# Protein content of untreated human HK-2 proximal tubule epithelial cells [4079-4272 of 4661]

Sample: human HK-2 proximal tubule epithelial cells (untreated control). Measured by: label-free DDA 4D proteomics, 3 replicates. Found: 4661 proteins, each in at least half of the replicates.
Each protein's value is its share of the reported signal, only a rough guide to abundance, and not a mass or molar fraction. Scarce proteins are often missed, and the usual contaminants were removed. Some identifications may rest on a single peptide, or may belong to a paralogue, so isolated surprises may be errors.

RRAGA: 1.7 ppm, found in 2 of 3; KRT20: 1.7 ppm, found in 2 of 3; ELMO2: 1.7 ppm; NT5DC3: 1.7 ppm, found in 2 of 3; PITHD1: 1.7 ppm, found in 2 of 3; MRPL47: 1.7 ppm, found in 2 of 3; RBM45: 1.7 ppm, found in 2 of 3; DPH5: 1.6 ppm, found in 2 of 3; CDCA3: 1.6 ppm, found in 2 of 3; KMT2A: 1.6 ppm; SLC12A2: 1.6 ppm, found in 2 of 3; CNNM3: 1.6 ppm; RNGTT: 1.6 ppm; PHF14: 1.6 ppm, found in 2 of 3.
AGMAT: 1.6 ppm, found in 2 of 3; PSEN1: 1.6 ppm, found in 2 of 3; DRAP1: 1.6 ppm, found in 2 of 3; CKAP2: 1.6 ppm, found in 2 of 3; KIF5A: 1.6 ppm; MED12: 1.6 ppm; CARM1: 1.6 ppm, found in 2 of 3; NINJ1: 1.6 ppm, found in 2 of 3; INTS15: 1.6 ppm; RAMAC: 1.6 ppm, found in 2 of 3; L2HGDH: 1.6 ppm; ELF1: 1.6 ppm; RRP36: 1.6 ppm, found in 2 of 3; MLLT1: 1.6 ppm.
FKBP15: 1.6 ppm; MAP4K4: 1.6 ppm; CLCN3: 1.6 ppm; RAB3GAP2: 1.6 ppm; RHBDD3: 1.6 ppm, found in 2 of 3; ITGA5: 1.6 ppm; HMCES: 1.6 ppm, found in 2 of 3; PGP: 1.5 ppm; RNF25: 1.5 ppm; GRPEL2: 1.5 ppm, found in 2 of 3; BAZ2A: 1.5 ppm; POLA2: 1.5 ppm; MICAL3: 1.5 ppm; OPLAH: 1.5 ppm, found in 2 of 3.
MVB12A: 1.5 ppm, found in 2 of 3; SNTB2: 1.5 ppm; FAM107B: 1.5 ppm, found in 2 of 3; TTYH3: 1.5 ppm, found in 2 of 3; PPTC7: 1.5 ppm, found in 2 of 3; STX16: 1.5 ppm, found in 2 of 3; FMNL3: 1.5 ppm; MIDEAS: 1.5 ppm; NUF2: 1.5 ppm; P3H4: 1.5 ppm, found in 2 of 3; WDR44: 1.5 ppm, found in 2 of 3; TCF25: 1.5 ppm, found in 2 of 3; ALDH1L2: 1.5 ppm; POM121: 1.5 ppm, found in 2 of 3.
UBTD1: 1.5 ppm, found in 2 of 3; NRCAM: 1.5 ppm; GOLGA8R: 1.5 ppm; SGPP1: 1.5 ppm, found in 2 of 3; FNDC3A: 1.5 ppm; RBFOX1: 1.5 ppm, found in 2 of 3; CES2: 1.5 ppm, found in 2 of 3; AHDC1: 1.5 ppm, found in 2 of 3; PHIP: 1.4 ppm; QSOX1: 1.4 ppm; PDZD8: 1.4 ppm; NUDT9: 1.4 ppm, found in 2 of 3; SEMA4D: 1.4 ppm; COQ5: 1.4 ppm, found in 2 of 3.
THNSL1: 1.4 ppm; TPP1: 1.4 ppm, found in 2 of 3; USP22: 1.4 ppm, found in 2 of 3; STK40: 1.4 ppm, found in 2 of 3; POLR1F: 1.4 ppm, found in 2 of 3; GMPPA: 1.4 ppm; NOTCH2NLA: 1.4 ppm, found in 2 of 3; DIP2B: 1.4 ppm; URB2: 1.4 ppm; ATP11C: 1.4 ppm; UBA5: 1.4 ppm, found in 2 of 3; TMEM41B: 1.4 ppm, found in 2 of 3; DAGLB: 1.4 ppm; WDR48: 1.4 ppm.
ACSL5: 1.4 ppm; SAMD4B: 1.4 ppm, found in 2 of 3; EFCAB14: 1.4 ppm, found in 2 of 3; AP3M2: 1.4 ppm, found in 2 of 3; TSKU: 1.4 ppm, found in 2 of 3; UGT8: 1.4 ppm, found in 2 of 3; C6orf132: 1.4 ppm, found in 2 of 3; TEAD1: 1.4 ppm, found in 2 of 3; PM20D2: 1.4 ppm, found in 2 of 3; GABPB1: 1.4 ppm, found in 2 of 3; JMJD6: 1.4 ppm, found in 2 of 3; PPP2R5C: 1.4 ppm; MGAT2: 1.4 ppm, found in 2 of 3; DLG4: 1.4 ppm, found in 2 of 3.
SKIC2: 1.4 ppm, found in 2 of 3; CKMT1B: 1.4 ppm; MAN1A2: 1.4 ppm; PLBD1: 1.4 ppm, found in 2 of 3; TAF6: 1.4 ppm; ZC3H13: 1.4 ppm, found in 2 of 3; DGAT1: 1.4 ppm, found in 2 of 3; SLC49A4: 1.4 ppm, found in 2 of 3; AMDHD2: 1.4 ppm; THUMPD1: 1.3 ppm, found in 2 of 3; MPHOSPH8: 1.3 ppm, found in 2 of 3; RAB33B: 1.3 ppm, found in 2 of 3; MAPKAPK3: 1.3 ppm, found in 2 of 3; PREP: 1.3 ppm.
SS18L2: 1.3 ppm, found in 2 of 3; CLIP2: 1.3 ppm; RASA2: 1.3 ppm; MYO1D: 1.3 ppm; MSI2: 1.3 ppm, found in 2 of 3; ARID4B: 1.3 ppm, found in 2 of 3; GSDMD: 1.3 ppm; KAT7: 1.3 ppm; MAP3K20: 1.3 ppm; TIMMDC1: 1.3 ppm, found in 2 of 3; STAM2: 1.3 ppm, found in 2 of 3; HYCC1: 1.3 ppm, found in 2 of 3; SMAD2: 1.3 ppm, found in 2 of 3; ENPP4: 1.3 ppm, found in 2 of 3.
TRUB1: 1.3 ppm, found in 2 of 3; GTF2IRD2: 1.3 ppm, found in 2 of 3; ZNF800: 1.3 ppm, found in 2 of 3; WRAP53: 1.3 ppm; GAPVD1: 1.3 ppm, found in 2 of 3; SLX9: 1.3 ppm, found in 2 of 3; SELENOO: 1.3 ppm; WDR4: 1.3 ppm, found in 2 of 3; PLCG1: 1.3 ppm; ANKRD17: 1.2 ppm; ECT2: 1.2 ppm, found in 2 of 3; KIF11: 1.2 ppm; NID1: 1.2 ppm, found in 2 of 3; DCXR: 1.2 ppm.
SPATS2: 1.2 ppm, found in 2 of 3; ZFYVE16: 1.2 ppm; ANKHD1: 1.2 ppm; PYCR3: 1.2 ppm, found in 2 of 3; USP9Y: 1.2 ppm; MAP2K3: 1.2 ppm, found in 2 of 3; CNPY4: 1.2 ppm, found in 2 of 3; AKAP17A: 1.2 ppm, found in 2 of 3; TNS1: 1.2 ppm; PFKFB3: 1.2 ppm; MGAT1: 1.2 ppm, found in 2 of 3; XPR1: 1.2 ppm, found in 2 of 3; SKIC3: 1.2 ppm; AGPAT4: 1.2 ppm, found in 2 of 3.
GSTM3: 1.2 ppm; EPHB1: 1.2 ppm; MED14: 1.2 ppm; ZNF281: 1.2 ppm, found in 2 of 3; SCD5: 1.2 ppm; PHF8: 1.2 ppm; HAUS8: 1.2 ppm; LRBA: 1.2 ppm; NHS: 1.2 ppm; PPP4R3A: 1.2 ppm; INTS10: 1.2 ppm; TRIM33: 1.2 ppm, found in 2 of 3; SLC25A30: 1.2 ppm; HJURP: 1.2 ppm, found in 2 of 3.
UBE2J2: 1.2 ppm, found in 2 of 3; NEK9: 1.2 ppm; CLASP1: 1.2 ppm; GINM1: 1.2 ppm, found in 2 of 3; ATRX: 1.2 ppm; ATP4A: 1.2 ppm, found in 2 of 3; RANBP10: 1.1 ppm, found in 2 of 3; GINS4: 1.1 ppm, found in 2 of 3; CTDNEP1: 1.1 ppm, found in 2 of 3; OBSL1: 1.1 ppm; DDX59: 1.1 ppm, found in 2 of 3; PTPRE: 1.1 ppm, found in 2 of 3; TAF5: 1.1 ppm; CRAT: 1.1 ppm, found in 2 of 3.
ZNF598: 1.1 ppm, found in 2 of 3; NCAPG2: 1.1 ppm; GOLGA5: 1.1 ppm; PTCD1: 1.1 ppm; APIP: 1.1 ppm; MTR: 1.1 ppm; VPS18: 1.1 ppm; TFAP2A: 1.1 ppm, found in 2 of 3; HMGXB4: 1.1 ppm; TMEM259: 1.1 ppm, found in 2 of 3; COMMD3-BMI1: 1.1 ppm; STRN4: 1.1 ppm, found in 2 of 3.